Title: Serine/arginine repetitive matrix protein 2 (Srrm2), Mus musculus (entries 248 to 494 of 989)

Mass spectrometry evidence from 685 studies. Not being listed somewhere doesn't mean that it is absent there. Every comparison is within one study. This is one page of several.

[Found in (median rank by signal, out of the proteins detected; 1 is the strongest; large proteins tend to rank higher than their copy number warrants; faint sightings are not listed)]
- frontal cortex [rank 2000 of 5400 (2 studies, 1800 to 2100)]
- hematopoietic progenitor cells [rank 2200 of 6600 (1 study)]
- bone marrow-derived macrophages (Mus musculus with Mycobacterium avium) [rank 1300 of 2100 (1 study)]
- kidney tubules [rank 2100 of 6100 (2 studies, 2000 to 2200)]
- small intestine [rank 2000 of 5200 (1 study)]
- sciatic nerve [rank 2300 of 6700 (4 studies, 1600 to 3000)]
- hippocampus [rank 1900 of 4700 (32 studies, middle half 1200 to 2500)]
- pericytes [rank 2000 of 5000 (1 study)]
- hypothalamus [rank 2200 of 6300 (5 studies, 330 to 3000)]
- liver endothelial cells [rank 1900 of 4100 (1 study)]
- brainstem [rank 2000 of 5000 (2 studies, 1900 to 2200)]
- striatum [rank 2200 of 5700 (7 studies, 690 to 2900)]
- epididymal white adipose tissue [rank 2300 of 6200 (3 studies, 2000 to 3600)]
- gonadal white adipocytes [rank 2600 of 7600 (1 study)]
- left atrium [rank 2100 of 5300 (2 studies, 2100 to 2200)]
- preosteoclasts [rank 2200 of 5600 (1 study)]
- large intestine [rank 2500 of 7300 (1 study)]
- pancreatic cancer organoids [rank 2100 of 5100 (1 study)]
- right atrium [rank 2200 of 5500 (2 studies, 2000 to 2400)]
- cultured hippocampal neurons [rank 2000 of 4400 (1 study)]
- lung neutrophils [rank 1900 of 4000 (2 studies, 1200 to 2700)]
- cortical astrocytes [rank 2500 of 6500 (1 study)]
- cecum [rank 2000 of 4200 (1 study)]
- thoracic aorta [rank 2800 of 7900 (1 study)]
- subcutaneous adipose tissue [rank 2500 of 6200 (2 studies, 2000 to 3000)]
- brown adipose tissue [rank 2300 of 5300 (6 studies, 1300 to 3200)]
- gonadal adipose tissue [rank 2600 of 6400 (1 study)]
- abscess interface (Mus musculus with Staphylococcus aureus) [rank 1500 of 2200 (1 study)]
- Hoxb8-derived macrophages [rank 2300 of 5100 (2 studies, 2000 to 2600)]
- kidney [rank 2500 of 6000 (15 studies, middle half 1700 to 3100)]
- forepaw [rank 1900 of 3500 (1 study)]
- alveolar macrophages [rank 2100 of 4000 (1 study)]
- corpus callosum [rank 2400 of 5100 (2 studies, 2300 to 2500)]
- GT1-7 cells [rank 2100 of 3700 (1 study)]
- subcutaneous white adipose tissue [rank 2600 of 6100 (3 studies, 2600 to 2700)]
- peritoneal macrophages [rank 2800 of 6800 (1 study)]
- lymph node fibroblastic reticular cells [rank 1800 of 2800 (1 study)]
- spinal cord [rank 2000 of 3400 (4 studies, 1300 to 3200)]
- mixed forebrain culture [rank 2100 of 3300 (1 study)]
- synovial fluid cells [rank 2000 of 3100 (1 study)]
- calvarial osteoblasts [rank 2500 of 4800 (1 study)]
- soleus muscle [rank 2600 of 4900 (4 studies, 1500 to 2900)]
- right ventricle [rank 2700 of 5000 (2 studies, 2300 to 3000)]
- splenic red pulp macrophages [rank 3000 of 6400 (1 study)]
- muscle [rank 2300 of 3500 (1 study)]
- C2C12 myotubes [rank 2400 of 3800 (3 studies, 1600 to 2500)]
- cortico-hippocampal neurons [rank 2500 of 3800 (1 study)]
- adipose tissue [rank 3300 of 6500 (1 study)]
- back skin [rank 2500 of 3600 (1 study)]
- cortex [rank 3100 of 5400 (2 studies, 2100 to 4000)]
- gastric epithelial cells [rank 2800 of 4400 (1 study)]
- left ventricle [rank 3000 of 4900 (3 studies, 2300 to 3200)]
- sperm [rank 3100 of 4700 (2 studies, 2800 to 3500)]
- nucleus accumbens [rank 3400 of 5400 (1 study)]

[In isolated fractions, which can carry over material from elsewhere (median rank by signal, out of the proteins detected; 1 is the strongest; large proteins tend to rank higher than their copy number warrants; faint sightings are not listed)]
- brain, RNA-bound proteins (XRNAX) [rank 9 of 670 (1 study)]
- forebrain excitatory neurons, nucleus [rank 31 of 2100 (1 study)]
- RAW264.7 cells, extracellular vesicles [rank 22 of 930 (1 study)]
- early differentiated embryonic stem cells, chromatin [rank 69 of 4200 (1 study)]
- brain, nucleus [rank 61 of 3100 (1 study)]
- epiblast stem cells, chromatin [rank 71 of 4000 (1 study)]
- embryonic stem cells, chromatin [rank 66 of 3400 (6 studies, 13 to 620)]
- embryonic stem cells, nuclear extract [rank 68 of 3200 (2 studies, 40 to 95)]
- liver, nucleus [rank 68 of 2800 (1 study)]
- testis, 80S ribosomes [rank 53 of 1300 (1 study)]
- embryonic fibroblasts, chromatin gradient fraction 4 [rank 82 of 1900 (1 study)]
- liver, pericentric heterochromatin [rank 95 of 2100 (1 study)]
- brain, pericentric heterochromatin [rank 110 of 2800 (1 study)]
- iKras PDAC cells, RNA-bound proteins (OOPS interface) [rank 130 of 2200 (1 study)]
- reprogrammed hepatocytes, culture medium [rank 120 of 1700 (1 study)]
- C2C12 cells, nucleus [rank 220 of 5800 (1 study)]
- embryonic fibroblasts, chromatin gradient fraction 3 [rank 96 of 990 (1 study)]
- embryonic fibroblasts, chromatin gradient fraction 2 [rank 140 of 1900 (1 study)]
- pluripotent stem cells, chromatin [rank 240 of 5600 (1 study)]
- embryonic stem cells, mitotic chromosomes [rank 200 of 3100 (1 study)]
- liver, nuclear extract [rank 430 of 6500 (1 study)]
- embryonic stem cells, cell surface [rank 180 of 1000 (1 study)]
- pachytene/diplotene/diakinesis spermatocytes, chromatin [rank 280 of 2000 (1 study)]
- embryonic stem cells, acid-extracted histones [rank 170 of 720 (2 studies, 76 to 270)]
- hepatic stellate cells, membranes [rank 410 of 3900 (1 study)]
- MH-S cells, extracellular vesicles [rank 520 of 4300 (1 study)]
- embryonic stem cells, nucleus [rank 550 of 4200 (3 studies, 420 to 720)]
- kidney, nuclear extract [rank 750 of 7200 (1 study)]
- embryonic stem cells, cytosol [rank 540 of 3300 (1 study)]
- prostate dorsolateral lobe, extracellular matrix [rank 330 of 1200 (1 study)]
- RAW264.7 cells, phagosomes [rank 530 of 2800 (1 study)]
- retina, membranes [rank 650 of 4200 (1 study)]
- pancreas, soluble fraction [rank 650 of 4000 (1 study)]
- cerebral cortex, synaptoneurosomes [rank 990 of 8600 (1 study)]
- iKras PDAC cells, OOPS organic phase [rank 580 of 2600 (1 study)]
- lung, nuclear extract [rank 1000 of 7400 (1 study)]
- hepatic stellate cells, cytosol [rank 730 of 3100 (1 study)]
- mesothelial cells, cytosol [rank 880 of 4200 (1 study)]
- frontal cortex, synaptosomes [rank 750 of 3000 (1 study)]
- spinal cord, insoluble fraction [rank 850 of 3800 (1 study)]
- bone marrow neutrophils, neutrophil extracellular traps [rank 950 of 4600 (1 study)]
- bone marrow, cytoplasm [rank 1200 of 7300 (1 study)]
- bone marrow, membranes [rank 1300 of 8500 (1 study)]
- small intestinal epithelial cells, membranes [rank 1200 of 6400 (1 study)]
- dermal microvascular endothelial cells, extracellular vesicles [rank 870 of 3300 (1 study)]
- retina outer nuclear layer, outer nuclear layer [rank 890 of 3200 (1 study)]
- cancer-associated fibroblasts, culture medium [rank 990 of 3400 (1 study)]
- liver, post-nuclear supernatant [rank 1100 of 3800 (1 study)]
- bone marrow neutrophils, neutrophil extracellular traps (Mus musculus with SFTS virus) [rank 1100 of 4200 (1 study)]
- stem cells, chromatin [rank 1200 of 4300 (1 study)]
- brain, synaptoneurosomes [rank 1200 of 4300 (1 study)]
- mesothelial cells, membranes [rank 1500 of 6000 (1 study)]
- small intestinal epithelial cells, cytosol [rank 1400 of 4900 (1 study)]

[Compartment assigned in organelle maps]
- nucleus [RAW264.7 cells]

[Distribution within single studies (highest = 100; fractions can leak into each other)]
- microglia 100, cultured microglia 40, BV-2 cells 32
- brain 100, kidney 71, liver 53
- cerebellum 100, olfactory bulb 75, frontal cortex 63, septum 59, down to striatum 49

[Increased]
- secreted proteins in concentrated culture supernatant of mouse 9091 pancreatic cancer cells; trametinib plus nintedanib (3 days) vs untreated: 6.4x (n=3)
- secreted proteins in concentrated culture supernatant of mouse 9091 pancreatic cancer cells; trametinib plus nintedanib (7 days) vs untreated: 6.8x (n=3)
- primary B cells from mouse lymph nodes, activated in culture; LPS + IL-4 stimulation vs naive: 1.6x (n=3)
- B cells purified from lymph nodes of adult C57BL/6 mice; anti-IgM + IL-4 (40 h) vs naive: 1.5x (n=3)
- blastocysts from C57BL/6J female x PWK/PhJ male mice, cultured in vitro from 8-cell embryos vs full-grown oocytes of C57BL/6J female mice; blastocyst vs full-grown oocyte: 2.5x (n=2)
- EpCAM+ colonic epithelial cells sorted from distal colon of C57BL/6 mice; wild-type C. rodentium-attached cells (6 dpi) vs uninfected: 1.8x (n=3)
- EpCAM+ colonic epithelial cells sorted from distal colon of C57BL/6 mice; CRM12 C. rodentium-attached cells (6 dpi) vs uninfected: 1.9x (n=3)
- intestinal epithelial cells isolated from the colon of mice; wild-type Citrobacter rodentium infection vs uninfected: 1.5x (n=2)
- cytoplasmic fraction of livers from 3-month-old C57BL/6 mice; hepatocyte-specific Atg7 knockout vs control: 2.3x
- cytoplasmic fraction of livers from 3-month-old C57BL/6 mice; hepatocyte Atg7 knockout with p62 S351A vs control: 2.6x
- sorted male germ cells from mouse testis; early pachytene vs zygotene spermatocytes: 1.6x (n=3)

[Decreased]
- brown adipose tissue of adult male C57BL/6J mice; diet-induced obesity (high-fat diet) vs normal chow control: 1.6x (n=6)
- primary cortical neurons cultured from E16.5 C57BL/6 mouse embryos; NMDA-induced chemical LTD vs untreated: 1.4x (n=4)
- mouse EPP2 pancreatic cancer cells with doxycycline-induced Cas9; Ctu1 knockout vs control, both with 50 nM rapamycin: 1.7x (n=5)
- mouse EPP2 pancreatic cancer cells with doxycycline-induced Cas9; Elp3 knockout vs control, both with 50 nM rapamycin: 1.8x (n=5)
- mouse EPP2 pancreatic cancer cells with doxycycline-induced Cas9; 50 nM rapamycin (40 h) vs DMSO in Ctu1 knockout cells: 1.9x (n=5)
- mouse EPP2 pancreatic cancer cells with doxycycline-induced Cas9; 50 nM rapamycin (40 h) vs DMSO in Elp3 knockout cells: 1.7x (n=5)
- heart tissue of mice; heterozygous Chchd10 mutant knock-in vs wild type: 1.5x (n=4)
- neutrophils differentiated from mouse Hoxb8 cells for 4 days vs mouse Hoxb8 cell-derived progenitors, before differentiation; day 4 neutrophils vs day 0 progenitors, control cells: 2.7x (n=3)
- mini-gut organoids grown from mouse Lgr5+ intestinal stem cells in Matrigel; differentiated enterocyte-like state (Wnt inhibition with IWP-2) vs crypt-like state (Wnt stimulation with CHIR99021): 1.7x (n=3)
- mini-gut organoids grown in Matrigel from mouse Lgr5+ intestinal stem cells; differentiated (Wnt inhibition, IWP-2) vs crypt-like (Wnt stimulation, CHIR99021): 1.7x (n=3)
- kidney of C57BL/6J mice; 4 weeks vs 1 week of age: 1.7x (n=10)
- Slc33a1 knockout KPK mouse lung cancer cells; Slc33a1 knockout with empty vector vs Slc33a1 cDNA add-back: 1.4x (n=3)
- cytoplasmic fraction of livers from 3-month-old C57BL/6 mice; p62 T352A knock-in vs p62 wild type, both with hepatocyte Atg7 knockout: 2.5x
- lung tissue of mice; bleomycin vs saline, in Vcan heterozygous mice: 1.6x (n=3)
- mouse lung tumor-derived cells expressing Eml4-Alk variant 1; lorlatinib vs DMSO: 1.7x (n=4)
- primary hepatocytes isolated from liver of adult male C57BL/6NTac mice and 2D-cultured vs liver of adult male C57BL/6NTac mice; 24 h 2D culture of primary hepatocytes vs whole liver: 2.2x (n=8)

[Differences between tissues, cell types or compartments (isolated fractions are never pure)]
- Mus musculus; brain capillary fraction vs whole brain lysate: 2.7x higher (n=4)
- Mus musculus; isolated brain endothelial cells vs full brain tissue: 1.6x higher (n=4)
- Mus musculus; GFP-positive interneurons vs GFP-negative cells, both sham: 2x higher (n=6)
- Mus musculus; dentate gyrus granule cells vs CA pyramidal cells: 1.9x higher (n=2)
- Mus musculus; kidney vs brain: 1.6x higher (n=2)
- Mus musculus; kidney vs brain: 1.4x lower (n=2)
- Mus musculus nuclear extract; kidney vs liver, ZT4: 1.9x lower (n=3)
- Mus musculus; liver vs brain: 1.9x lower (n=2)
- Mus musculus nuclear extract; lung vs liver, ZT7: 2.9x lower (n=3)
- Mus musculus; podocytes vs endothelial cells: 2.2x lower (n=5)
- Mus musculus; outer nuclear layer vs photoreceptor segments, in control mice: 4.1x higher (n=6)
- Mus musculus T-cell blasts; TIS vs parental cell lysate: 2.3x lower (n=3)
- Mus musculus T-cell blasts; exosomes vs parental cell lysate: 3.8x lower (n=3)
- Mus musculus T-cell blasts; TIS vs parental cell lysate: 2.7x lower (n=3)
- Mus musculus T-cell blasts; exosomes vs parental cell lysate: 3.7x lower (n=3)

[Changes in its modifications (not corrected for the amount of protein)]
- S1000 phosphorylation (Q8BTI8): mouse 3T3-L1 adipocytes differentiated in culture; dexamethasone vs untreated, both insulin-stimulated: 1.8x higher (n=4)
- S1038 phosphorylation (Q8BTI8): mouse NMuMG mammary epithelial cells stably expressing the indicated construct; Fgfr2 lacking exon 18 vs full-length Fgfr2: 3.4x lower (n=4)
- S1038 phosphorylation (Q8BTI8): mouse NMuMG mammary epithelial cells stably expressing the indicated construct; Fgfr2 lacking exon 18 fused to Bicc1 vs full-length Fgfr2 fused to Bicc1: 3x lower (n=3)
- S1058 phosphorylation (Q8BTI8): 3T3-L1 adipocytes differentiated in culture from fibroblasts; BCNU and auranofin (2 h) vs untreated, both stimulated with insulin: 1.7x lower (n=4)
- S1058 phosphorylation (Q8BTI8): 3T3-L1 adipocytes differentiated in culture from fibroblasts; insulin stimulation vs no insulin, both untreated: 3.6x higher (n=4)
- S1058 phosphorylation (Q8BTI8): mouse Ba/F3 pro-B cells expressing JAK2; JAK2 V617F vs wild-type JAK2, both untreated: 2.5x lower (n=4)
- S1058 phosphorylation (Q8BTI8): mouse Ba/F3 pro-B cells expressing JAK2 V617F; Ybx1 shRNA knockdown vs non-targeting shRNA: 2.8x higher (n=4)
- S1058+S1064 phosphorylation (Q8BTI8): cortex of 4-6 week-old mice; TrkC D240A;D242A knock-in vs wild type: 1.8x lower (n=4)
- S1062 phosphorylation (Q8BTI8): 3T3-L1 adipocytes differentiated in culture from fibroblasts; BCNU and auranofin (2 h) vs untreated, both stimulated with insulin: 1.6x lower (n=4)
- S1064 phosphorylation (Q8BTI8): mouse 3T3-L1 adipocytes differentiated in culture; insulin (100 nM, 10 min) vs no insulin, in control cells: 2x lower (n=6)
- S1064 phosphorylation (Q8BTI8): mouse 3T3-L1 adipocytes differentiated in culture; insulin (100 nM, 10 min) vs no insulin, in TNF-treated cells: 2.6x lower (n=4)
- S1066 phosphorylation (Q8BTI8): mouse 3T3-L1 adipocytes differentiated in culture; insulin (100 nM, 10 min) vs no insulin, in control cells: 1.8x lower (n=6)
- S1066 phosphorylation (Q8BTI8): mouse embryonic stem cells (E14TG2a) differentiated towards epiblast-like cells; 72 h of epiblast-like cell induction vs untreated: 3.8x higher (n=4)
- S1067 phosphorylation (Q8BTI8): mouse 3T3-L1 adipocytes differentiated in culture; insulin (100 nM, 10 min) vs no insulin, in control cells: 1.9x lower (n=6)
- S1067 phosphorylation (Q8BTI8): mouse 3T3-L1 adipocytes differentiated in culture; insulin (100 nM, 10 min) vs no insulin, in TNF-treated cells: 3.5x lower (n=4)
- S1067 phosphorylation (Q8BTI8): mouse embryonic stem cells (E14TG2a) differentiated towards epiblast-like cells; 72 h of epiblast-like cell induction vs untreated: 4.8x higher (n=4)
- S1077 phosphorylation (Q8BTI8): mouse Ba/F3 pro-B cells expressing JAK2; ruxolitinib and EPO vs EPO alone, wild-type JAK2: 17x higher (n=4)
- S1077 phosphorylation (Q8BTI8): liver of adult male fasted mice with inducible hepatocyte-specific Lkb1 deletion or Cre-negative Lkb1 flox littermate controls; hepatocyte Lkb1 knockout vs wild type, fasted: quantified only in WT fasted (n=4)
- S1097 phosphorylation (Q8BTI8): mouse Ba/F3 pro-B cells expressing JAK2; JAK2 V617F vs wild-type JAK2, both untreated: 2.8x lower (n=4)
- S1097 phosphorylation (Q8BTI8): mouse Ba/F3 pro-B cells expressing JAK2 V617F; Ybx1 shRNA knockdown vs non-targeting shRNA: 1.8x lower (n=4)
- S1117 phosphorylation (Q8BTI8): cultured hippocampal neurons from mouse embryos (DIV21); high KCl (56 mM, 5 min) vs low KCl (5.6 mM, 5 min): 1.9x higher (n=4)
- S1151 phosphorylation (Q8BTI8): mouse Ba/F3 pro-B cells expressing JAK2 V617F; MEK inhibitor vs DMSO: 1.7x lower (n=4)
- S1179 phosphorylation (Q8BTI8): mouse Ba/F3 pro-B cells expressing JAK2; JAK2 V617F vs wild-type JAK2, both untreated: 2.6x lower (n=4)
- S1193 phosphorylation (Q8BTI8): mouse 3T3-L1 adipocytes differentiated in culture; chronic insulin vs untreated, both insulin-stimulated: 5.1x lower (n=4)
- S1193 phosphorylation (Q8BTI8): mouse 3T3-L1 adipocytes differentiated in culture; dexamethasone vs untreated, both insulin-stimulated: 1.6x lower (n=4)
- S1194 phosphorylation (Q8BTI8): mouse Ba/F3 pro-B cells expressing JAK2 V617F; Ybx1 shRNA knockdown vs non-targeting shRNA: 2x lower (n=4)
- S1194 phosphorylation (Q8BTI8): mouse embryonic stem cells grown in SILAC medium; cisplatin (5 µM, 4 h) vs untreated: 2x higher (n=6)
- S1194 phosphorylation (Q8BTI8): mouse embryonic stem cells grown in SILAC medium; etoposide (0.5 µM, 4 h) vs untreated: 5.4x higher (n=2)
- S1194 phosphorylation (Q8BTI8): cultured hippocampal neurons from mouse embryos (DIV21); high KCl (56 mM, 5 min) vs low KCl (5.6 mM, 5 min): 1.6x higher (n=4)
- S1194 phosphorylation (Q8BTI8): BRCA1-deficient KB1P mammary tumours of mice; 15 Gy irradiation vs no irradiation, PARPi-naive tumours: 6.4x higher (n=12)
- S1194 phosphorylation (Q8BTI8): mouse NIH3T3 cell clones stably expressing human Erk1; day 3 vs day 1 after plating, Erk1 R84H: 2.2x higher (n=3)
- S1209 phosphorylation (Q8BTI8): 3T3-L1 adipocytes differentiated in culture from fibroblasts; BCNU and auranofin (2 h) vs untreated, both stimulated with insulin: 2x higher (n=4)
- S1209 phosphorylation (Q8BTI8): 3T3-L1 adipocytes differentiated in culture from fibroblasts; insulin stimulation vs no insulin, both untreated: 1.6x lower (n=4)
- S1209 phosphorylation (Q8BTI8): mouse Ba/F3 pro-B cells expressing JAK2; ruxolitinib and EPO vs EPO alone, wild-type JAK2: 2x higher (n=4)
- S1209 phosphorylation (Q8BTI8): mouse Ba/F3 pro-B cells expressing JAK2 V617F; MEK inhibitor vs DMSO: 1.6x higher (n=4)
- S1209 phosphorylation (Q8BTI8): mouse Ba/F3 cells expressing FLT3-ITD with the insertion in the tyrosine kinase domain; quizartinib (24 h) vs untreated: 3x higher (n=4)
- S1209 phosphorylation (Q8BTI8): mouse embryonic stem cells (E14TG2a) differentiated towards epiblast-like cells; 72 h of epiblast-like cell induction vs untreated: 4.9x higher (n=4)
- S1209 phosphorylation (Q8BTI8): mouse embryonic stem cells grown in SILAC medium; etoposide (0.5 µM, 4 h) vs untreated: 5x higher (n=2)
- S1209 phosphorylation (UID122633): mouse IB10 embryonic stem cells; 1 Gy X-rays vs unirradiated, 0.5 h after irradiation: 2.6x higher (n=6)
- S1209 phosphorylation (UID122633): mouse IB10 embryonic stem cells; 1 Gy X-rays vs unirradiated, 4 h after irradiation: 1.7x higher (n=6)
- S1209 phosphorylation (UID122633): Xrcc5 (Ku80) knockout mouse IB10 embryonic stem cells; 1 Gy X-rays vs unirradiated, 0.5 h after irradiation, in Xrcc5 (Ku80) knockout cells: 2.7x higher (n=4)
- S1209 phosphorylation (Q8BTI8): BRCA1-deficient KB1P mammary tumours of mice; 15 Gy irradiation vs no irradiation, PARPi-naive tumours: 11x higher (n=12)
- S1209 phosphorylation (Q8BTI8): BRCA1-deficient KB1P mammary tumours of mice; 15 Gy irradiation vs no irradiation, PARPi-resistant tumours: 17x higher (n=12)
- S1216 phosphorylation (Q8BTI8): mouse Ba/F3 pro-B cells expressing JAK2; ruxolitinib and EPO vs EPO alone, wild-type JAK2: 1.6x higher (n=4)
- S1225 phosphorylation (Q8BTI8): mouse Ba/F3 pro-B cells expressing JAK2; JAK2 V617F vs wild-type JAK2, both untreated: 1.9x higher (n=4)
- S1229 phosphorylation (Q8BTI8): mouse Ba/F3 pro-B cells expressing JAK2; EPO vs untreated, wild-type JAK2: 3x higher (n=4)
- S1229 phosphorylation (Q8BTI8): mouse Ba/F3 pro-B cells expressing JAK2; ruxolitinib and EPO vs EPO alone, wild-type JAK2: 2.9x lower (n=4)
- S1230 phosphorylation (Q8BTI8): mouse Ba/F3 pro-B cells expressing JAK2; ruxolitinib and EPO vs EPO alone, wild-type JAK2: 2.1x lower (n=4)
- S1264 phosphorylation (Q8BTI8): ULK1/ULK2 double knockout mouse embryonic fibroblasts; HBSS starvation (1 h) vs fed DMEM, in ULK1-re-expressing cells: 1.6x higher (n=5)
- S1269 phosphorylation (Q8BTI8): mouse Ba/F3 pro-B cells expressing JAK2; JAK2 V617F vs wild-type JAK2, both untreated: 2.1x lower (n=4)
- S1269 phosphorylation (Q8BTI8): mouse Ba/F3 pro-B cells expressing JAK2 V617F; Ybx1 shRNA knockdown vs non-targeting shRNA: 1.7x lower (n=4)
- S1276 phosphorylation (Q8BTI8): mouse 3T3-L1 adipocytes differentiated in culture; insulin (100 nM, 10 min) vs no insulin, in dexamethasone-treated cells: 9.1x lower (n=4)
- S1278 phosphorylation (Q8BTI8): mouse NIH3T3 cell clones stably expressing human Erk1; day 3 vs day 1 after plating, Erk1 R84H: 1.9x higher (n=3)
- S1284 phosphorylation (Q8BTI8): mouse Ba/F3 pro-B cells expressing JAK2 V617F; MEK inhibitor vs DMSO: 2.3x lower (n=4)
- S1287 phosphorylation (Q8BTI8): hippocampus of adult male C57BL/6N mice; pilocarpine-induced status epilepticus vs mock treatment, both 4 h after, diazepam given to both: 1.6x higher (n=4)
- S1287 phosphorylation (Q8BTI8): quiescent primary lung fibroblasts from mice, grown to confluence in culture; 32 °C vs 37 °C, both in 350 mOsm/l medium: 1.3x lower (n=2)
- S1305 phosphorylation (Q8BTI8): striatum of mice; low dose SKF vs vehicle: 3.5x higher (n=4)
- S1315 phosphorylation (Q8BTI8): mouse Ba/F3 cells expressing FLT3-ITD with the insertion in the juxtamembrane domain; quizartinib (24 h) vs untreated: 2.5x lower (n=4)
- S1334 phosphorylation (Q8BTI8): mouse Ba/F3 pro-B cells expressing JAK2 V617F; Ybx1 shRNA knockdown vs non-targeting shRNA: 1.5x higher (n=4)
- S1334 phosphorylation (Q8BTI8): mouse embryonic stem cells (E14TG2a) differentiated towards epiblast-like cells; 72 h of epiblast-like cell induction vs untreated: 7.1x higher (n=4)
- S1335 phosphorylation (Q8BTI8): mouse Ba/F3 pro-B cells expressing JAK2 V617F; Ybx1 shRNA knockdown vs non-targeting shRNA: 1.6x higher (n=4)
- S1335 phosphorylation (Q8BTI8): mouse embryonic stem cells (E14TG2a) differentiated towards epiblast-like cells; 72 h of epiblast-like cell induction vs untreated: 10x higher (n=4)
- S1338 phosphorylation (Q8BTI8): mouse 3T3-L1 adipocytes differentiated in culture; chronic insulin vs untreated, both insulin-stimulated: 1.9x lower (n=4)
- S1338 phosphorylation (Q8BTI8): mouse embryonic stem cells (E14TG2a) differentiated towards epiblast-like cells; 72 h of epiblast-like cell induction vs untreated: 2.3x higher (n=4)
- S1338 phosphorylation (Q8BTI8): mouse mammary tumour cells with a conditional p38a (Mapk14) allele, SILAC-labelled cultures, phosphopeptide-enriched; p38a deletion (4-hydroxytamoxifen) vs ethanol vehicle: 2.1x lower (n=7)
- S1339 phosphorylation (Q8BTI8): mouse mammary tumour cells with a conditional p38a (Mapk14) allele, SILAC-labelled cultures, phosphopeptide-enriched; p38a deletion (4-hydroxytamoxifen) vs ethanol vehicle: 2x lower (n=7)
- S1343 phosphorylation (Q8BTI8): ULK1/ULK2 double knockout mouse embryonic fibroblasts; HBSS starvation (1 h) vs fed DMEM, in ULK1-re-expressing cells: 2.1x higher (n=5)
- S1343 phosphorylation (Q8BTI8): mouse mammary tumour cells with a conditional p38a (Mapk14) allele, SILAC-labelled cultures, phosphopeptide-enriched; p38a deletion (4-hydroxytamoxifen) vs ethanol vehicle: 1.9x higher (n=7)
- S1354 phosphorylation (Q8BTI8): mouse embryonic stem cells grown in SILAC medium; etoposide (0.5 µM, 4 h) vs untreated: 8.4x higher (n=2)
- S1355 phosphorylation (Q8BTI8): 3T3-L1 adipocytes differentiated in culture from fibroblasts; BCNU and auranofin (2 h) vs untreated, both without insulin: 3.6x higher (n=4)
- S1355 phosphorylation (Q8BTI8): 3T3-L1 adipocytes differentiated in culture from fibroblasts; BCNU and auranofin (2 h) vs untreated, both stimulated with insulin: 4.4x higher (n=4)
- S1355 phosphorylation (Q8BTI8): 3T3-L1 adipocytes differentiated in culture from fibroblasts; insulin stimulation vs no insulin, both untreated: 1.6x lower (n=4)
- S1355 phosphorylation (Q8BTI8): mouse 3T3-L1 adipocytes differentiated in culture; dexamethasone vs untreated, both insulin-stimulated: 1.7x lower (n=4)
- S1355 phosphorylation (Q8BTI8): mouse 3T3-L1 adipocytes differentiated in culture; antimycin A vs untreated, both insulin-stimulated: 2.5x lower (n=4)
- S1355 phosphorylation (Q8BTI8): mouse Ba/F3 cells expressing FLT3-ITD with the insertion in the juxtamembrane domain; quizartinib (24 h) vs untreated: 1.8x higher (n=4)
- S1355 phosphorylation (Q8BTI8): mouse embryonic stem cells grown in SILAC medium; etoposide (0.5 µM, 4 h) vs untreated: 3x higher (n=2)
- S1355 phosphorylation (UID51908): mouse IB10 embryonic stem cells; 1 Gy X-rays vs unirradiated, 0.5 h after irradiation: 2.4x higher (n=6)
- S1355 phosphorylation (UID51908): mouse IB10 embryonic stem cells; 1 Gy X-rays vs unirradiated, 4 h after irradiation: 1.8x higher (n=6)
- S1355 phosphorylation (UID51908): Xrcc5 (Ku80) knockout mouse IB10 embryonic stem cells; 1 Gy X-rays vs unirradiated, 0.5 h after irradiation, in Xrcc5 (Ku80) knockout cells: 2.4x higher (n=4)
- S1360 phosphorylation (Q8BTI8): mouse 3T3-L1 adipocytes differentiated in culture; dexamethasone vs untreated, both unstimulated: 1.5x higher (n=4)
- S1360 phosphorylation (Q8BTI8): mouse Ba/F3 pro-B cells expressing JAK2; JAK2 V617F vs wild-type JAK2, both untreated: 2x lower (n=4)
- S1360 phosphorylation (Q8BTI8): mouse Ba/F3 pro-B cells expressing JAK2 V617F; Ybx1 shRNA knockdown vs non-targeting shRNA: 1.5x lower (n=4)
- S1360 phosphorylation (Q8BTI8): liver of adult male fasted mice with inducible hepatocyte-specific Lkb1 deletion or Cre-negative Lkb1 flox littermate controls; hepatocyte Lkb1 knockout vs wild type, fasted: 6.4x lower (n=4)
- S1360+S1372 phosphorylation (Q8BTI8): cortex of 4-6 week-old mice; TrkC D240A;D242A knock-in vs wild type: 1.6x lower (n=4)
- S1372 phosphorylation (Q8BTI8): mouse 3T3-L1 adipocytes differentiated in culture; TNF vs untreated, both insulin-stimulated: 1.7x lower (n=4)
- S1372 phosphorylation (Q8BTI8): mouse NIH3T3 cell clones stably expressing human Erk1; day 3 vs day 1 after plating, Erk1 R84H: 2.7x higher (n=3)
- S1376 phosphorylation (Q8BTI8): mouse Ba/F3 pro-B cells expressing JAK2; JAK2 V617F vs wild-type JAK2, both untreated: 21x lower (n=4)
- S1376 phosphorylation (Q8BTI8): mouse Ba/F3 pro-B cells expressing JAK2; EPO vs untreated, wild-type JAK2: 12x lower (n=4)
- S1376 phosphorylation (Q8BTI8): ULK1/ULK2 double knockout mouse embryonic fibroblasts; HBSS starvation (1 h) vs fed DMEM, in ULK1-re-expressing cells: 2x higher (n=5)
- S1376 phosphorylation (Q8BTI8): quiescent primary lung fibroblasts from mice, grown to confluence in culture; 32 °C vs 37 °C, both in 350 mOsm/l medium: 1.5x higher (n=2)
- S1376 phosphorylation (Q8BTI8): mouse NIH3T3 cell clones stably expressing human Erk1; BVD-523 vs no inhibitor, wild-type Erk1, day 3: 2.9x higher (n=3)
- S1377 phosphorylation (Q8BTI8): mouse embryonic stem cells (E14TG2a) differentiated towards epiblast-like cells; 72 h of epiblast-like cell induction vs untreated: 3.3x higher (n=4)
- S1377 phosphorylation (Q8BTI8): liver of adult male fasted mice with inducible hepatocyte-specific Lkb1 deletion or Cre-negative Lkb1 flox littermate controls; hepatocyte Lkb1 knockout vs wild type, fasted: 5.6x lower (n=4)
- S1378 phosphorylation (Q8BTI8): mouse 3T3-L1 adipocytes differentiated in culture; dexamethasone vs untreated, both unstimulated: 3.4x higher (n=4)